Homo sapiens RAP1B Ras-related protein Rap-1b (entries 1 to 219 of 659)

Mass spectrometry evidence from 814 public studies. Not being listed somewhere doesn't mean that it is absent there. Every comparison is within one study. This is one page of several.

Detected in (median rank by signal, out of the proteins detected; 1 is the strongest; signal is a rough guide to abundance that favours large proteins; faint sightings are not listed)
  platelets [no. 26 of 3500 (4 studies, 18 to 40)]
  blood platelets [no. 32 of 2600 (4 studies, 19 to 53)]
  occipital artery [no. 45 of 4200 (1 study)]
  pheochromocytoma cells [no. 51 of 3600 (1 study)]
  temporal artery [no. 76 of 4200 (1 study)]
  thoracic aorta [no. 110 of 6800 (1 study)]
  medulloblastoma tumor [no. 140 of 8300 (1 study)]
  intrahepatic cholangiocarcinoma cell lines [no. 95 of 2700 (1 study)]
  leukemic stem/progenitor cells [no. 210 of 7800 (1 study)]
  AMO-1 cells [no. 170 of 5300 (1 study)]
  iPSC-derived microglia [no. 210 of 6500 (3 studies, 120 to 2300)]
  blood neutrophils [no. 160 of 3800 (7 studies, 94 to 1600)]
  skin organoid epidermis [no. 220 of 7100 (1 study)]
  glomeruli [no. 150 of 3300 (2 studies, 99 to 210)]
  infrarenal aorta [no. 130 of 2300 (1 study)]
  OV231 cells [no. 240 of 7200 (1 study)]
  neutrophils [no. 150 of 2700 (2 studies, 130 to 180)]
  colon goblet cells [no. 250 of 6800 (1 study)]
  cultured adipocytes [no. 240 of 6000 (1 study)]
  H460 cells [no. 260 of 6500 (1 study)]
  thrombus [no. 150 of 2300 (1 study)]
  gingival fibroblasts (Homo sapiens with Human alphaherpesvirus 1) [no. 230 of 5200 (1 study)]
  adrenal gland [no. 270 of 6300 (3 studies, 260 to 370)]
  mural thrombus [no. 140 of 1700 (1 study)]
  neuroblastoma cells [no. 97 of 800 (1 study)]
  Panc-1 cells [no. 290 of 6600 (5 studies, 240 to 330)]
  OVCAR-8 cells [no. 280 of 6000 (1 study)]
  mobilized peripheral blood CD34+ cells [no. 330 of 8300 (1 study)]
  monocyte-derived macrophages [no. 280 of 5800 (5 studies, 130 to 580)]
  colorectal tumor [no. 330 of 8000 (2 studies, 180 to 490)]
  PSN1 cells [no. 360 of 8900 (1 study)]
  HMC3 cells [no. 340 of 8200 (1 study)]
  T cells [no. 260 of 4400 (5 studies, 140 to 1200)]
  subcutaneous adipose tissue [no. 240 of 3900 (3 studies, 110 to 970)]
  peripheral blood mononuclear cells [no. 290 of 5200 (3 studies, 90 to 3000)]
  LX-2 cells [no. 360 of 7300 (2 studies, 270 to 440)]
  CD4+ T cells [no. 370 of 7700 (3 studies, 100 to 380)]
  craniopharyngioma [no. 260 of 3600 (1 study)]
  appendix [no. 200 of 2000 (1 study)]
  N/TERT-1 keratinocytes [no. 360 of 6900 (1 study)]
  naive B cells [no. 260 of 3300 (2 studies, 220 to 300)]
  cholangiocytes [no. 400 of 7500 (1 study)]
  WI-38 cells [no. 230 of 2500 (1 study)]
  OVCAR-3 cells [no. 430 of 8700 (2 studies, 380 to 480)]
  SF188 cells [no. 250 of 2800 (1 study)]
  HUVEC [no. 380 of 6500 (3 studies, 350 to 3400)]
  vertebral bone marrow [no. 130 of 760 (1 study)]
  3D bone model [no. 280 of 3300 (1 study)]
  Merkel cell carcinoma xenograft tumor (Homo sapiens with Mus musculus) [no. 500 of 11000 (1 study)]
  breast [no. 370 of 5900 (3 studies, 240 to 470)]
  PEO1 cells [no. 390 of 6300 (1 study)]
  colorectal cancer organoids [no. 390 of 6200 (3 studies, 250 to 2500)]
  HT-29 cells [no. 450 of 8300 (4 studies, 260 to 2100)]
  bile [no. 230 of 2000 (2 studies, 210 to 240)]
  HaCaT cells [no. 320 of 3900 (4 studies, 310 to 830)]
  uterosacral ligament [no. 150 of 870 (1 study)]
  T24 cells [no. 410 of 6400 (2 studies, 360 to 460)]
  dermal fibroblasts [no. 400 of 5800 (5 studies, 210 to 770)]
  visceral adipose tissue [no. 250 of 2300 (1 study)]
  gastric tumor stroma [no. 210 of 1500 (1 study)]
  placenta [no. 240 of 2000 (2 studies, 96 to 380)]
  lymphoma cell lines [no. 510 of 9100 (1 study)]
  adipocytes [no. 330 of 3700 (2 studies, 50 to 620)]
  heart [no. 360 of 4200 (3 studies, 350 to 560)]
  transplanted colon organoids [no. 380 of 4700 (1 study)]
  urinary bladder [no. 380 of 4600 (1 study)]
  SEM cells [no. 520 of 8100 (1 study)]
  ReN-derived astrocytes [no. 280 of 2300 (1 study)]
  white matter [no. 290 of 2500 (4 studies, 97 to 2200)]
  trophectoderm-like cells [no. 540 of 8600 (1 study)]
  gastric tumor tissue immune cells [no. 240 of 1600 (1 study)]
  ovarian tumor [no. 470 of 6400 (1 study)]
  bile duct [no. 320 of 2800 (2 studies, 150 to 480)]
  Tig120 fibroblasts [no. 360 of 3500 (1 study)]
  retinal pigment epithelium [no. 510 of 7100 (1 study)]
  HBLAK cells [no. 300 of 2400 (1 study)]
  bladder cancer cell lines [no. 440 of 4900 (1 study)]
  colon cancer cells [no. 500 of 6100 (1 study)]
  Huh7 cells [no. 550 of 7400 (9 studies, middle half 360 to 1200)]
  fibroblastic foci [no. 340 of 2700 (1 study)]
  coronary artery smooth muscle cells [no. 390 of 3600 (2 studies, 350 to 430)]
  placental villi [no. 370 of 3200 (1 study)]
  LGG275 astrocytoma cells [no. 480 of 5300 (1 study)]
  OV81.2 cells [no. 560 of 7200 (1 study)]
  K029A cells [no. 540 of 6600 (1 study)]
  brain microvascular endothelial cells [no. 470 of 4900 (5 studies, 410 to 580)]
  THP-1 macrophages [no. 470 of 4900 (7 studies, 240 to 3900)]
  SW480 cells [no. 550 of 6500 (5 studies, 380 to 2500)]
  mature monocyte-derived dendritic cells [no. 420 of 3800 (1 study)]
  SQ20B cells [no. 390 of 3200 (1 study)]
  RERF-LC-KJ cells [no. 400 of 3300 (1 study)]
  A549 cells (Homo sapiens with Human adenovirus C serotype 5) [no. 520 of 5600 (1 study)]
  HFFF2 cells [no. 570 of 6700 (1 study)]
  DLD-1 cells [no. 620 of 7800 (4 studies, 490 to 1300)]
  MV4-11 cells [no. 600 of 7400 (3 studies, 380 to 1400)]
  kidney tubular epithelial cells [no. 680 of 9200 (1 study)]
  BJ fibroblasts [no. 350 of 2500 (1 study)]
  medulla oblongata [no. 380 of 2900 (1 study)]
  ovary [no. 340 of 2300 (1 study)]
  trigeminal ganglion [no. 340 of 2300 (1 study)]
  Huh7 xenograft tumor (Homo sapiens with Mus musculus) [no. 480 of 4400 (1 study)]
  sonicate fluid [no. 380 of 2700 (1 study)]
  monocyte-derived mature dendritic cells (Homo sapiens with Human alphaherpesvirus 2) [no. 450 of 3900 (1 study)]
  placental villi (Homo sapiens with Zika virus) [no. 410 of 3200 (1 study)]
  DKFZ-BT66 cells [no. 550 of 5700 (1 study)]
  mature monocyte-derived dendritic cells (Homo sapiens with human herpesvirus 2) [no. 450 of 3800 (1 study)]
  differentiated neural progenitor cells [no. 570 of 5900 (1 study)]
  CD34+ hematopoietic stem/progenitor cells [no. 610 of 7000 (1 study)]
  iPSC-derived macrophages [no. 590 of 6400 (2 studies, 540 to 640)]
  SK-N-BE(2) cells [no. 640 of 7600 (1 study)]
  seminal vesicle [no. 320 of 1800 (1 study)]
  Burkitt lymphoma tumor [no. 520 of 4900 (1 study)]
  kidney tubules [no. 530 of 5000 (1 study)]
  glomerulus [no. 320 of 1900 (3 studies, 230 to 910)]
  H1299 cells [no. 650 of 7300 (3 studies, 410 to 790)]
  iPSC-derived neurons [no. 620 of 6800 (4 studies, 350 to 1500)]
  Ishikawa cells [no. 630 of 6800 (1 study)]
  kidney cortex [no. 600 of 6200 (1 study)]
  tumor [no. 600 of 6200 (1 study)]
  HUVEC-CS cells [no. 590 of 5900 (1 study)]
  monocyte-derived mature dendritic cells (Homo sapiens with Human alphaherpesvirus 1) [no. 480 of 3900 (1 study)]
  Huh1 cells [no. 590 of 5900 (2 studies, 350 to 840)]
  iPSC-derived midbrain dopaminergic neurons [no. 640 of 6800 (2 studies, 190 to 1100)]
  VL-17A cells [no. 610 of 6100 (1 study)]
  entorhinal cortex [no. 540 of 4800 (1 study)]
  kidney [no. 440 of 3200 (4 studies, 350 to 860)]
  CA1 region of hippocampus [no. 570 of 5300 (1 study)]
  low-grade serous ovarian carcinoma cell lines [no. 580 of 5500 (1 study)]
  T-ALL cells [no. 680 of 7500 (1 study)]
  parietal cortex [no. 480 of 3700 (1 study)]
  KBM-7 cells [no. 690 of 7500 (1 study)]
  monocyte-derived mature dendritic cells [no. 500 of 3900 (1 study)]
  K562 cells [no. 660 of 7000 (15 studies, middle half 320 to 1700)]
  RKO cells [no. 580 of 5200 (3 studies, 210 to 970)]
  mature monocyte-derived dendritic cells (Homo sapiens with human herpesvirus 1) [no. 490 of 3800 (1 study)]
  Hs 578T cells [no. 610 of 5800 (1 study)]
  Jurkat cells [no. 600 of 5600 (10 studies, middle half 440 to 1500)]
  colon [no. 550 of 4600 (4 studies, 200 to 1500)]
  U-87 MG cells [no. 600 of 5400 (2 studies, 450 to 750)]
  BJ-5ta cells [no. 660 of 6400 (1 study)]
  liver [no. 570 of 4700 (13 studies, middle half 440 to 910)]
  OECM-1 cells [no. 690 of 6700 (1 study)]
  DKFZ-BT40 cells [no. 630 of 5600 (1 study)]
  temporal lobe [no. 520 of 3800 (1 study)]
  monocytes [no. 430 of 2600 (2 studies, 140 to 730)]
  SCC61 cells [no. 490 of 3300 (1 study)]
  thyroid [no. 380 of 1900 (3 studies, 270 to 580)]
  myospheres [no. 420 of 2500 (1 study)]
  mammary xenograft tumor (Homo sapiens with Mus musculus) [no. 770 of 8100 (1 study)]
  red blood cells [no. 200 of 550 (3 studies, 50 to 240)]
  gastric tumor tissue [no. 330 of 1500 (1 study)]
  B cells [no. 420 of 2400 (2 studies, 220 to 630)]
  alveoli [no. 320 of 1400 (1 study)]
  pancreatic neuroendocrine neoplasm [no. 730 of 7000 (1 study)]
  perirhinal cortex [no. 610 of 4900 (1 study)]
  prefrontal cortex [no. 630 of 5100 (2 studies, 530 to 730)]
  primary hepatocytes [no. 650 of 5400 (2 studies, 510 to 790)]
  anus [no. 450 of 2600 (1 study)]
  ventricular zone [no. 450 of 2600 (1 study)]
  hTERT-BJ-5ta fibroblasts [no. 430 of 2300 (1 study)]
  hippocampus [no. 580 of 4200 (3 studies, 510 to 1000)]
  T2 cells [no. 620 of 4700 (1 study)]
  hESC-derived organoids [no. 770 of 7200 (1 study)]
  WM239A cells [no. 770 of 7200 (1 study)]
  colon organoids [no. 790 of 7500 (1 study)]
  meningioma [no. 300 of 1100 (1 study)]
  induced neurons [no. 810 of 7600 (3 studies, 210 to 2600)]
  AGS cells [no. 670 of 5300 (3 studies, 360 to 1400)]
  bronchoalveolar lavage fluid [no. 410 of 1900 (4 studies, 13 to 640)]
  epidermal keratinocytes [no. 540 of 3400 (2 studies, 220 to 860)]
  BT-20 cells [no. 840 of 8100 (1 study)]
  skin [no. 530 of 3200 (8 studies, middle half 480 to 920)]
  honeycomb cyst airway [no. 560 of 3500 (1 study)]
  endometrium [no. 590 of 4000 (1 study)]
  gingival crevicular fluid [no. 280 of 880 (1 study)]
  MRC-5 cells [no. 720 of 5900 (1 study)]
  pancreatic stroma [no. 420 of 2000 (1 study)]
  VM-Cub-1 cells [no. 460 of 2400 (1 study)]
  ABC-1 cells [no. 550 of 3300 (1 study)]
  AML cells [no. 690 of 5200 (2 studies, 290 to 1100)]
  ovarian carcinoma [no. 640 of 4400 (1 study)]
  NB1 cells [no. 880 of 8300 (2 studies, 390 to 1400)]
  keratinocytes [no. 640 of 4400 (2 studies, 360 to 900)]
  HFF cells infected with parasites (Toxoplasma gondii with Homo sapiens) [no. 610 of 4000 (1 study)]
  cerebral thrombus [no. 220 of 530 (1 study)]
  A549 cells (Homo sapiens with Influenza A virus) [no. 810 of 7100 (4 studies, 460 to 2100)]
  HEK293T cells [no. 770 of 6300 (20 studies, middle half 680 to 2600)]
  Ewing sarcoma xenograft tumors (Homo sapiens with Mus musculus) [no. 730 of 5600 (1 study)]
  occipital cortex [no. 600 of 3800 (1 study)]
  proximal tubular epithelial cells [no. 780 of 6400 (1 study)]
  CD4+CCR6+ T cells [no. 690 of 5000 (1 study)]
  lung tumor [no. 800 of 6600 (3 studies, 300 to 1200)]
  meibomian gland carcinoma cells [no. 600 of 3800 (1 study)]
  A549 cells [no. 820 of 6900 (19 studies, middle half 420 to 1100)]
  Huh7 cells (Homo sapiens with Severe acute respiratory syndrome coronavirus 2) [no. 860 of 7600 (1 study)]
  MCF-7 cells [no. 700 of 5000 (17 studies, middle half 470 to 1200)]
  THP-1 cells [no. 730 of 5400 (8 studies, middle half 540 to 2200)]
  SW1463 cells [no. 940 of 8600 (1 study)]
  LP-1 cells [no. 920 of 8100 (1 study)]
  IMR-90 cells [no. 950 of 8500 (1 study)]
  sural nerve [no. 310 of 920 (1 study)]
  iPSC-derived cardiomyocytes [no. 810 of 6200 (5 studies, 360 to 1500)]
  NCI-H1650 cells [no. 600 of 3300 (1 study)]
  oral squamous cell carcinoma [no. 710 of 4600 (1 study)]
  dermal microvascular endothelial cells [no. 860 of 6700 (2 studies, 460 to 1300)]
  exocrine pancreas parenchyma [no. 530 of 2500 (1 study)]
  glioma stem cells [no. 900 of 7000 (3 studies, 530 to 1300)]
  JSQ-3 cells [no. 610 of 3300 (1 study)]
  skeletal muscle myotubes [no. 620 of 3300 (1 study)]
  SCC-25 cells [no. 620 of 3300 (1 study)]
  bone marrow plasma cells [no. 680 of 3900 (1 study)]
  lung [no. 680 of 3900 (6 studies, 170 to 1400)]
  premotor cortex [no. 660 of 3700 (1 study)]
  ARPE-19 cells [no. 890 of 6600 (2 studies, 760 to 1000)]
  UM-UC-3 cells [no. 710 of 4100 (2 studies, 670 to 750)]
  tumor-associated macrophages [no. 760 of 4700 (2 studies, 130 to 1400)]
  cortical plate [no. 570 of 2600 (1 study)]
  mitral valve [no. 480 of 1900 (2 studies, 440 to 530)]
  tonsil [no. 520 of 2200 (1 study)]